**Protein content of native human brain white matter from a post-mortem donor [1-232 of 1160]**

Normal-appearing white matter was taken post mortem from a donor with progressive supranuclear palsy, a tau-related neurodegenerative disease. The tissue was analysed without decellularization, as an untreated reference for decellularized brain matrix scaffolds. White matter is made mostly of myelinated axons, oligodendrocytes and astrocytes.

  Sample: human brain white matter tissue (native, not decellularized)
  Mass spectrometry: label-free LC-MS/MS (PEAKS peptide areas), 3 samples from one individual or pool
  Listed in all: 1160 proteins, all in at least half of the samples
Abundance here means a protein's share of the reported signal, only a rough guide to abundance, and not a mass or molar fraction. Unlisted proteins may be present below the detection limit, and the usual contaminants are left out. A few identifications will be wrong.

rank,gene,abundance (%),seen_in
1,GFAP,4.9,3/3
2,TUBB2A,4,3/3
3,TUBB2B,4,3/3
4,TUBB4B,3.9,3/3
5,TUBA1A,3.9,3/3
6,TUBB4A,3.9,3/3
7,TUBB,3.7,3/3
8,MBP,3.6,3/3
9,TUBA4A,3.4,3/3
10,PLP1,3,3/3
11,TUBB3,2.7,3/3
12,TUBA8,2.7,3/3
13,CNP,2.4,3/3
14,TUBB6,2.3,3/3
15,NEFL,1.3,3/3
16,NEFM,1.3,3/3
17,ACTB,1.2,3/3
18,ACTG1,1.2,3/3
19,ACTC1,1.2,3/3
20,ACTA2,1.2,3/3
21,INA,0.92,3/3
22,H2BC13,0.9,3/3
23,H2BC5,0.9,3/3
24,H2BC14,0.9,3/3
25,SPTAN1,0.88,3/3
26,SPTBN1,0.85,3/3
27,CKB,0.73,3/3
28,CRYAB,0.69,3/3
29,DPYSL2,0.59,3/3
30,PLEC,0.53,3/3
31,POTEE,0.53,3/3
32,POTEF,0.53,3/3
33,NEFH,0.49,3/3
34,DYNC1H1,0.44,3/3
35,ATP1A3,0.43,3/3
36,ATP1A1,0.42,3/3
37,CLTC,0.42,3/3
38,VIM,0.4,3/3
39,YWHAE,0.35,3/3
40,YWHAZ,0.34,3/3
41,HSP90AA1,0.33,3/3
42,SIRT2,0.32,3/3
43,ATP1A2,0.32,3/3
44,ATP5F1B,0.32,3/3
45,YWHAG,0.32,3/3
46,CAMK2A,0.31,3/3
47,H4C1,0.3,3/3
48,NSF,0.3,3/3
49,HSP90AB1,0.29,3/3
50,ATP5F1A,0.29,3/3
51,YWHAB,0.27,3/3
52,LDHA,0.27,3/3
53,UCHL1,0.27,3/3
54,STXBP1,0.27,3/3
55,HBB,0.26,3/3
56,MOG,0.26,3/3
57,H2AC18,0.25,3/3
58,VDAC1,0.24,3/3
59,MAP1B,0.23,3/3
60,YWHAH,0.23,3/3
61,CNTN1,0.22,3/3
62,TUBAL3,0.22,3/3
63,HSPA12A,0.22,3/3
64,GNAO1,0.22,3/3
65,EEF1A1,0.21,3/3
66,YWHAQ,0.21,3/3
67,VCAN,0.21,3/3
68,DNM1,0.2,3/3
69,GPI,0.19,3/3
70,HBA1,0.19,3/3
71,ENO1,0.19,3/3
72,GNAI2,0.18,3/3
73,GAPDH,0.17,3/3
74,GNAI1,0.17,3/3
75,SLC25A4,0.16,3/3
76,PGAM1,0.16,3/3
77,EEF1A2,0.16,3/3
78,GNAI3,0.16,3/3
79,KRT7,0.16,3/3
80,KRT8,0.16,3/3
81,VSNL1,0.16,3/3
82,H2AX,0.15,3/3
83,H2AC1,0.15,3/3
84,TPPP,0.15,3/3
85,SLC25A6,0.15,3/3
86,ATP1A4,0.15,3/3
87,SLC25A5,0.14,3/3
88,SLC1A3,0.14,3/3
89,HSP90AA2P,0.14,3/3
90,H2AZ1,0.14,3/3
91,H2AZ2,0.14,3/3
92,ATP6V1A,0.14,3/3
93,IDH2,0.14,3/3
94,NCAM1,0.14,3/3
95,PFKP,0.13,3/3
96,SLC1A2,0.13,3/3
97,AARS1,0.13,3/3
98,CALM2,0.13,3/3
99,PPIA,0.12,3/3
100,SYN1,0.12,3/3
101,HK1,0.12,3/3
102,ATP1B1,0.12,3/3
103,VDAC3,0.12,3/3
104,BASP1,0.12,3/3
105,GNB1,0.12,3/3
106,SNAP25,0.11,3/3
107,HBD,0.11,3/3
108,HNRNPA2B1,0.11,3/3
109,TNR,0.11,3/3
110,H3C15,0.11,3/3
111,GLUD1,0.11,3/3
112,CAMK2B,0.11,3/3
113,CBR1,0.11,3/3
114,GSN,0.1,3/3
115,STX1B,0.1,3/3
116,CAMK2G,0.1,3/3
117,HSPD1,0.1,3/3
118,HSPA8,0.1,3/3
119,PHGDH,0.1,3/3
120,DNM3,0.1,3/3
121,EPB41L3,0.099,3/3
122,DPYSL3,0.097,3/3
123,CFL1,0.094,3/3
124,PFKL,0.093,3/3
125,NPTN,0.093,3/3
126,SPTBN2,0.092,3/3
127,AQP4,0.091,3/3
128,CRMP1,0.09,3/3
129,SEPTIN7,0.089,3/3
130,PYGB,0.088,3/3
131,DST,0.087,3/3
132,MAP1A,0.087,3/3
133,MACF1,0.087,3/3
134,PKM,0.086,3/3
135,TPI1,0.086,3/3
136,ATP2B1,0.085,3/3
137,HSPA2,0.085,3/3
138,RALA,0.085,3/3
139,CANX,0.084,3/3
140,CNTNAP1,0.083,3/3
141,GNAS,0.083,3/3
142,ACTN4,0.083,3/3
143,DNM2,0.081,3/3
144,SLC25A3,0.081,3/3
145,ENPP6,0.081,3/3
146,USP5,0.08,3/3
147,ATP2B4,0.08,3/3
148,CAMK2D,0.079,3/3
149,CSE1L,0.078,3/3
150,ADD1,0.078,3/3
151,ENO2,0.078,3/3
152,ATP6V1B2,0.076,3/3
153,PTGES3,0.076,3/3
154,HSP90AA4P,0.075,3/3
155,MYO5A,0.074,3/3
156,SEPTIN9,0.074,3/3
157,ACTN1,0.074,3/3
158,SEPTIN8,0.074,3/3
159,EPB41L2,0.074,3/3
160,ATP2B2,0.073,3/3
161,CNDP2,0.073,3/3
162,CFL2,0.072,3/3
163,GNA13,0.071,3/3
164,PRKCB,0.071,3/3
165,SEPTIN2,0.07,3/3
166,ATP5PD,0.07,3/3
167,ATP12A,0.069,3/3
168,RTN1,0.068,3/3
169,GDI1,0.068,3/3
170,MYH9,0.067,3/3
171,HPCAL4,0.066,3/3
172,SYN2,0.066,3/3
173,PEA15,0.065,3/3
174,ANK2,0.065,3/3
175,UBA1,0.064,3/3
176,RAB3A,0.063,3/3
177,ATP2B3,0.063,3/3
178,LMNA,0.063,3/3
179,PGAM2,0.062,3/3
180,PRDX1,0.062,3/3
181,RAP1B,0.062,3/3
182,ARHGAP35,0.062,3/3
183,AP2M1,0.061,3/3
184,RAP1A,0.061,3/3
185,MAOB,0.061,3/3
186,TXN,0.061,2/3
187,ACO2,0.06,3/3
188,HADHA,0.06,3/3
189,PRDX5,0.059,3/3
190,RAB1B,0.058,3/3
191,RAB1A,0.058,3/3
192,S100B,0.057,3/3
193,SYT1,0.057,3/3
194,ATP6V1E1,0.057,3/3
195,ANXA6,0.056,3/3
196,RTN4,0.055,3/3
197,SEPTIN11,0.054,3/3
198,RAB6B,0.054,3/3
199,NDUFS8,0.054,3/3
200,ACTN2,0.054,3/3
201,FTH1,0.053,3/3
202,NDRG1,0.053,3/3
203,SIRPA,0.053,3/3
204,HAPLN2,0.052,3/3
205,NAP1L1,0.051,3/3
206,RAB6A,0.051,3/3
207,HSP90B1,0.051,3/3
208,LDHB,0.051,3/3
209,INF2,0.05,3/3
210,NME2,0.05,3/3
211,MAP2,0.05,3/3
212,VDAC2,0.05,3/3
213,SYP,0.049,3/3
214,NME1,0.049,3/3
215,RAB10,0.049,3/3
216,MAPRE2,0.049,3/3
217,RAB3C,0.049,3/3
218,PDIA3,0.048,3/3
219,NFASC,0.048,3/3
220,COX4I1,0.047,3/3
221,NAPB,0.047,3/3
222,CDC42,0.047,3/3
223,PRKCA,0.047,3/3
224,BIN1,0.047,3/3
225,STX1A,0.046,3/3
226,RAB8A,0.046,3/3
227,HSPB1,0.045,3/3
228,ARF3,0.045,3/3
229,PYGM,0.045,3/3
230,OTUB1,0.045,3/3
231,CCT7,0.045,3/3
232,FASN,0.044,3/3

Astrocytic GFAP ranks first, followed by tubulins and the myelin proteins MBP, PLP1 and CNP, which fits white matter. Neurofilament subunits (NEFL, NEFM, NEFH) and alpha-internexin reflect the axons running through it. All material comes from one donor with a neurodegenerative disease, so it may not represent healthy white matter.